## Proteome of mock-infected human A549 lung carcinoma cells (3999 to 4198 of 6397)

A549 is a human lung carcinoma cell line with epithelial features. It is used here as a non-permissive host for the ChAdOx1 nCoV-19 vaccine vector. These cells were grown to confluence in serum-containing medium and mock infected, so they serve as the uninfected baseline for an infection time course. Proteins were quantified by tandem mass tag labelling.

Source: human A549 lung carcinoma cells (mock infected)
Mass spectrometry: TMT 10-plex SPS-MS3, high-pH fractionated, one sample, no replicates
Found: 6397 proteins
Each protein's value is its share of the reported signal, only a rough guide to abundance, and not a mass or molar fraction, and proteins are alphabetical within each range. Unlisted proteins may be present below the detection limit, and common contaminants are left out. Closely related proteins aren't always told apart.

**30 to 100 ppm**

| Gene name | Accession | Name |
| --- | --- | --- |
| ACSF3 | Q4G176 | Malonate--CoA ligase ACSF3, mitochondrial |
| ACSL4 | O60488 | Long-chain-fatty-acid--CoA ligase 4 |
| ACTR1B | P42025 | Beta-centractin |
| ADGRG6 | Q86SQ4 | Adhesion G-protein coupled receptor G6 |
| AGGF1 | Q8N302 | Angiogenic factor with G patch and FHA domains 1 |
| AKAP17A | Q02040 | A-kinase anchor protein 17A |
| ANAPC16 | Q96DE5 | Anaphase-promoting complex subunit 16 |
| ANKMY2 | Q8IV38 | Ankyrin repeat and MYND domain-containing protein 2 |
| ANKZF1 | Q9H8Y5 | tRNA endonuclease ANKZF1 |
| ARMH3 | Q5T2E6 | Armadillo-like helical domain-containing protein 3 |
| ATM | Q13315 | Serine-protein kinase ATM |
| ATP11C | Q8NB49 | Phospholipid-transporting ATPase IG |
| ATP2B4 | P23634 | Plasma membrane calcium-transporting ATPase 4 |
| BABAM1 | Q9NWV8 | BRISC and BRCA1-A complex member 1 |
| BLOC1S1 | P78537 | Biogenesis of lysosome-related organelles complex 1 subunit 1 |
| BOD1 | Q96IK1 | Biorientation of chromosomes in cell division protein 1 |
| BRCA1 | P38398 | Breast cancer type 1 susceptibility protein |
| C1GALT1 | Q9NS00 | Glycoprotein-N-acetylgalactosamine 3-beta-galactosyltransferase 1 |
| C2orf49 | Q9BVC5 | Ashwin |
| C5orf22 | Q49AR2 | UPF0489 protein C5orf22 |
| C8orf82 | Q6P1X6 | UPF0598 protein C8orf82 |
| CACUL1 | Q86Y37 | CDK2-associated and cullin domain-containing protein 1 |
| CAMK1 | Q14012 | Calcium/calmodulin-dependent protein kinase type 1 |
| CARD19 | Q96LW7 | Caspase recruitment domain-containing protein 19 |
| CBL | P22681 | E3 ubiquitin-protein ligase CBL |
| CCM2 | Q9BSQ5 | Cerebral cavernous malformations 2 protein |
| CCNA2 | P20248 | Cyclin-A2 |
| CDK7 | P50613 | Cyclin-dependent kinase 7 |
| CDYL | Q9Y232 | Chromodomain Y-like protein |
| CENPS | Q8N2Z9 | Centromere protein S |
| CHCHD1 | Q96BP2 | Small ribosomal subunit protein mS37 |
| CHKA | P35790 | Choline kinase alpha |
| CHN1 | P15882 | N-chimaerin |
| CLNS1A | P54105 | Methylosome subunit pICln |
| CLYBL | Q8N0X4 | Citramalyl-CoA lyase, mitochondrial |
| CMSS1 | Q9BQ75 | Protein CMSS1 |
| CNOT6 | Q9ULM6 | CCR4-NOT transcription complex subunit 6 |
| COL1A1 | P02452 | Collagen alpha-1(I) chain |
| COPS7A | Q9UBW8 | COP9 signalosome complex subunit 7a |
| COX17 | Q14061 | Cytochrome c oxidase copper chaperone |
| CTH | P32929 | Cystathionine gamma-lyase |
| CTSS | P25774 | Cathepsin S |
| DCP1A | Q9NPI6 | mRNA-decapping enzyme 1A |
| DHX32 | Q7L7V1 | Putative pre-mRNA-splicing factor ATP-dependent RNA helicase DHX32 |
| DMAC2 | Q9NW81 | Distal membrane-arm assembly complex protein 2 |
| DNAJC16 | Q9Y2G8 | DnaJ homolog subfamily C member 16 |
| DNAJC21 | Q5F1R6 | DnaJ homolog subfamily C member 21 |
| DOHH | Q9BU89 | Deoxyhypusine hydroxylase |
| DROSHA | Q9NRR4 | Ribonuclease 3 |
| EI24 | O14681 | Etoposide-induced protein 2.4 homolog |
| EIF4EBP1 | Q13541 | Eukaryotic translation initiation factor 4E-binding protein 1 |
| ERF | P50548 | ETS domain-containing transcription factor ERF |
| FUNDC2 | Q9BWH2 | FUN14 domain-containing protein 2 |
| GAMT | Q14353 | Guanidinoacetate N-methyltransferase |
| GCNT3 | O95395 | Beta-1,3-galactosyl-O-glycosyl-glycoprotein beta-1,6-N-acetylglucosaminyltransferase 3 |
| GEMIN8 | Q9NWZ8 | Gem-associated protein 8 |
| GINS1 | Q14691 | DNA replication complex GINS protein PSF1 |
| GLCE | O94923 | D-glucuronyl C5-epimerase |
| GPN3 | Q9UHW5 | GPN-loop GTPase 3 |
| GPRASP2 | Q96D09 | G-protein coupled receptor-associated sorting protein 2 |
| GSTCD | Q8NEC7 | Glutathione S-transferase C-terminal domain-containing protein |
| GUSB | P08236 | Beta-glucuronidase |
| HACD2 | Q6Y1H2 | Very-long-chain (3R)-3-hydroxyacyl-CoA dehydratase 2 |
| HAUS8 | Q9BT25 | HAUS augmin-like complex subunit 8 |
| HDHD3 | Q9BSH5 | Haloacid dehalogenase-like hydrolase domain-containing protein 3 |
| HID1 | Q8IV36 | Protein HID1 |
| HMGN5 | P82970 | High mobility group nucleosome-binding domain-containing protein 5 |
| HNRNPH1 | P31943 | Heterogeneous nuclear ribonucleoprotein H |
| IER3IP1 | Q9Y5U9 | Immediate early response 3-interacting protein 1 |
| IFRD2 | Q12894 | Interferon-related developmental regulator 2 |
| IFT20 | Q8IY31 | Intraflagellar transport protein 20 homolog |
| IMP3 | Q9NV31 | U3 small nucleolar ribonucleoprotein protein IMP3 |
| IRS2 | Q9Y4H2 | Insulin receptor substrate 2 |
| ITM2B | Q9Y287 | Integral membrane protein 2B |
| KHDC4 | Q7Z7F0 | KH homology domain-containing protein 4 |
| KHK | P50053 | Ketohexokinase |
| KMT2A | Q03164 | Histone-lysine N-methyltransferase 2A |
| LGR4 | Q9BXB1 | Leucine-rich repeat-containing G-protein coupled receptor 4 |
| LNPK | Q9C0E8 | Endoplasmic reticulum junction formation protein lunapark |
| LRCH3 | Q96II8 | DISP complex protein LRCH3 |
| MAPK8 | P45983 | Mitogen-activated protein kinase 8 |
| MAU2 | Q9Y6X3 | MAU2 chromatid cohesion factor homolog |
| MB | P02144 | Myoglobin |
| MCM3AP | O60318 | Germinal-center associated nuclear protein |
| MELTF | P08582 | Melanotransferrin |
| MGAT4B | Q9UQ53 | Alpha-1,3-mannosyl-glycoprotein 4-beta-N-acetylglucosaminyltransferase B |
| MICU2 | Q8IYU8 | Calcium uptake protein 2, mitochondrial |
| MLX | Q9UH92 | Max-like protein X |
| MMGT1 | Q8N4V1 | ER membrane protein complex subunit 5 |
| MPHOSPH8 | Q99549 | M-phase phosphoprotein 8 |
| MRPL21 | Q7Z2W9 | Large ribosomal subunit protein bL21m |
| MRPS12 | O15235 | Small ribosomal subunit protein uS12m |
| MRPS18C | Q9Y3D5 | Small ribosomal subunit protein bS18m |
| MSRB3 | Q8IXL7 | Methionine-R-sulfoxide reductase B3 |
| MT-ND1 | P03886 | NADH-ubiquinone oxidoreductase chain 1 |
| MTA3 | Q9BTC8 | Metastasis-associated protein MTA3 |
| MTERF3 | Q96E29 | Transcription termination factor 3, mitochondrial |
| MTFR1 | Q15390 | Mitochondrial fission regulator 1 |
| NDC80 | O14777 | Kinetochore protein NDC80 homolog |
| NDE1 | Q9NXR1 | Nuclear distribution protein nudE homolog 1 |
| NDUFA3 | O95167 | NADH dehydrogenase [ubiquinone] 1 alpha subcomplex subunit 3 |
| NFATC2IP | Q8NCF5 | NFATC2-interacting protein |
| NGDN | Q8NEJ9 | Neuroguidin |
| NSMCE1 | Q8WV22 | Non-structural maintenance of chromosomes element 1 homolog |
| NTMT1 | Q9BV86 | N-terminal Xaa-Pro-Lys N-methyltransferase 1 |
| NUDT15 | Q9NV35 | Nucleotide triphosphate diphosphatase NUDT15 |
| NUF2 | Q9BZD4 | Kinetochore protein Nuf2 |
| OPA3 | Q9H6K4 | Optic atrophy 3 protein |
| OSGEPL1 | Q9H4B0 | tRNA N6-adenosine threonylcarbamoyltransferase, mitochondrial |
| OTUD7B | Q6GQQ9 | OTU domain-containing protein 7B |
| OVCA2 | Q8WZ82 | Esterase OVCA2 |
| OXSM | Q9NWU1 | 3-oxoacyl-[acyl-carrier-protein] synthase, mitochondrial |
| PALM | O75781 | Paralemmin-1 |
| PALM2AKAP2 | Q9Y2D5 | PALM2-AKAP2 fusion protein |
| PARVB | Q9HBI1 | Beta-parvin |
| PBRM1 | Q86U86 | Protein polybromo-1 |
| PDE4DIP | Q5VU43 | Myomegalin |
| PEX11B | O96011 | Peroxisomal membrane protein 11B |
| PGGT1B | P53609 | Geranylgeranyl transferase type-1 subunit beta |
| PHC3 | Q8NDX5 | Polyhomeotic-like protein 3 |
| PIAS1 | O75925 | E3 SUMO-protein ligase PIAS1 |
| PIK3R1 | P27986 | Phosphatidylinositol 3-kinase regulatory subunit alpha |
| PKD2 | Q13563 | Polycystin-2 |
| PLEKHA1 | Q9HB21 | Pleckstrin homology domain-containing family A member 1 |
| PLEKHH2 | Q8IVE3 | Pleckstrin homology domain-containing family H member 2 |
| PLP2 | Q04941 | Proteolipid protein 2 |
| PLPP2 | O43688 | Phospholipid phosphatase 2 |
| PPP2R1B | P30154 | Serine/threonine-protein phosphatase 2A 65 kDa regulatory subunit A beta isoform |
| PRCC | Q92733 | Proline-rich protein PRCC |
| PRCP | P42785 | Lysosomal Pro-X carboxypeptidase |
| PSMB9 | P28065 | Proteasome subunit beta type-9 |
| PSMD4 | P55036 | 26S proteasome non-ATPase regulatory subunit 4 |
| PTPMT1 | Q8WUK0 | Phosphatidylglycerophosphatase and protein-tyrosine phosphatase 1 |
| PTPN9 | P43378 | Tyrosine-protein phosphatase non-receptor type 9 |
| PYCARD | Q9ULZ3 | Apoptosis-associated speck-like protein containing a CARD |
| RAPGEF1 | Q13905 | Rap guanine nucleotide exchange factor 1 |
| RELB | Q01201 | Transcription factor RelB |
| RMDN2 | Q96LZ7 | Regulator of microtubule dynamics protein 2 |
| RMDN3 | Q96TC7 | Regulator of microtubule dynamics protein 3 |
| RPP25L | Q8N5L8 | Ribonuclease P protein subunit p25-like protein |
| RSRC1 | Q96IZ7 | Serine/Arginine-related protein 53 |
| S100A3 | P33764 | Protein S100-A3 |
| SARG | Q9BW04 | Specifically androgen-regulated gene protein |
| SCFD2 | Q8WU76 | Sec1 family domain-containing protein 2 |
| SCML2 | Q9UQR0 | Sex comb on midleg-like protein 2 |
| SENP6 | Q9GZR1 | Sentrin-specific protease 6 |
| SERINC3 | Q13530 | Serine incorporator 3 |
| SHARPIN | Q9H0F6 | Sharpin |
| SHOC2 | Q9UQ13 | Leucine-rich repeat protein SHOC-2 |
| SIL1 | Q9H173 | Nucleotide exchange factor SIL1 |
| SIRT1 | Q96EB6 | NAD-dependent protein deacetylase sirtuin-1 |
| SLC16A3 | O15427 | Monocarboxylate transporter 4 |
| SLC25A19 | Q9HC21 | Mitochondrial thiamine pyrophosphate carrier |
| SLC30A5 | Q8TAD4 | Proton-coupled zinc antiporter SLC30A5 |
| SLC30A9 | Q6PML9 | Proton-coupled zinc antiporter SLC30A9, mitochondrial |
| SNUPN | O95149 | Snurportin-1 |
| SORBS3 | O60504 | Vinexin |
| SRSF4 | Q08170 | Serine/arginine-rich splicing factor 4 |
| STEEP1 | Q9H5V9 | STING ER exit protein |
| STX17 | P56962 | Syntaxin-17 |
| SUMO2 | P61956 | Small ubiquitin-related modifier 2 |
| SURF1 | Q15526 | Surfeit locus protein 1 |
| SYP | P08247 | Synaptophysin |
| TADA1 | Q96BN2 | Transcriptional adapter 1 |
| TAF7 | Q15545 | Transcription initiation factor TFIID subunit 7 |
| TBCK | Q8TEA7 | TBC domain-containing protein kinase-like protein |
| TCEAL1 | Q15170 | Transcription elongation factor A protein-like 1 |
| TEFM | Q96QE5 | Transcription elongation factor, mitochondrial |
| TGFB1I1 | O43294 | Transforming growth factor beta-1-induced transcript 1 protein |
| TMEM126A | Q9H061 | Transmembrane protein 126A |
| TMEM160 | Q9NX00 | Transmembrane protein 160 |
| TMEM263 | Q8WUH6 | Transmembrane protein 263 |
| TMEM30A | Q9NV96 | Cell cycle control protein 50A |
| TMEM87A | Q8NBN3 | Transmembrane protein 87A |
| TMX4 | Q9H1E5 | Thioredoxin-related transmembrane protein 4 |
| TPRKB | Q9Y3C4 | EKC/KEOPS complex subunit TPRKB |
| TRAPPC5 | Q8IUR0 | Trafficking protein particle complex subunit 5 |
| TRIML2 | Q8N7C3 | Probable E3 ubiquitin-protein ligase TRIML2 |
| TSKU | Q8WUA8 | Tsukushi |
| TSPAN15 | O95858 | Tetraspanin-15 |
| TTC28 | Q96AY4 | Tetratricopeptide repeat protein 28 |
| TUSC3 | Q13454 | Dolichyl-diphosphooligosaccharide--protein glycosyltransferase subunit TUSC3 |
| UBE2L6 | O14933 | Ubiquitin/ISG15-conjugating enzyme E2 L6 |
| UBP1 | Q9NZI7 | Upstream-binding protein 1 |
| UBXN7 | O94888 | UBX domain-containing protein 7 |
| UNG | P13051 | Uracil-DNA glycosylase |
| UQCC1 | Q9NVA1 | Ubiquinol-cytochrome c reductase complex assembly factor 1 |
| USP28 | Q96RU2 | Ubiquitin carboxyl-terminal hydrolase 28 |
| USP33 | Q8TEY7 | Ubiquitin carboxyl-terminal hydrolase 33 |
| UVRAG | Q9P2Y5 | UV radiation resistance-associated gene protein |
| VMA12 | Q8N511 | Vacuolar ATPase assembly protein VMA12 |
| WDCP | Q9H6R7 | WD repeat and coiled-coil-containing protein |
| WDR7 | Q9Y4E6 | WD repeat-containing protein 7 |
| WIPI2 | Q9Y4P8 | WD repeat domain phosphoinositide-interacting protein 2 |
| XYLB | O75191 | Xylulose kinase |
| YTHDF1 | Q9BYJ9 | YTH domain-containing family protein 1 |
| ZFAND5 | O76080 | AN1-type zinc finger protein 5 |
| ZFC3H1 | O60293 | Zinc finger C3H1 domain-containing protein |
| ZNF346 | Q9UL40 | Zinc finger protein 346 |
| ZNF800 | Q2TB10 | Zinc finger protein 800 |